**Saccharomyces cerevisiae ARL1 (ADP-ribosylation factor-like protein 1)**

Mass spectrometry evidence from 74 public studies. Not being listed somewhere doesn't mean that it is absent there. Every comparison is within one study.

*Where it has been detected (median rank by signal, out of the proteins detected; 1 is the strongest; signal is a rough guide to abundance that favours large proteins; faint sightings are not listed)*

  cultured cells [#1200 of 3200 (69 studies, middle half 930 to 1500)]
  colonies [#1600 of 2500 (1 study)]
  meiotic cells [#1700 of 2600 (1 study)]

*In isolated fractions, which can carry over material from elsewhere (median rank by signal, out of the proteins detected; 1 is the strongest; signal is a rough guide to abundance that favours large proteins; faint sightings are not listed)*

  cultured cells, cytosol [#670 of 2600 (1 study)]
  cultured cells, nucleus [#760 of 3300 (1 study)]
  cultured cells, soluble fraction [#790 of 2700 (1 study)]

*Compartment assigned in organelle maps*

  golgi apparatus [yeast cells]
  Golgi apparatus [yeast cells]

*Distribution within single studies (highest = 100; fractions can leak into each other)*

  fractions of cultured cells: cytosol 100, 12,000 g pellet 30, 6,000 g pellet 29, 24,000 g pellet 26, down to 78,000 g pellet 14

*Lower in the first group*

  NatB catalytic subunit (naa20) knockout vs wild type, both in synthetic complete medium at 30 °C — BY4741 yeast cells — 2.5x (n=4)
  ethanol vs glucose as carbon source, wild type — Saccharomyces cerevisiae cells — 1.8x (n=4)

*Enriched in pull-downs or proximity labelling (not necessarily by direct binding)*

  Phb2-FLAG pull-down vs untagged wild-type control, LDS elution — anti-FLAG pull-downs from lysed mitochondria of Saccharomyces cerevisiae — 14x (n=3)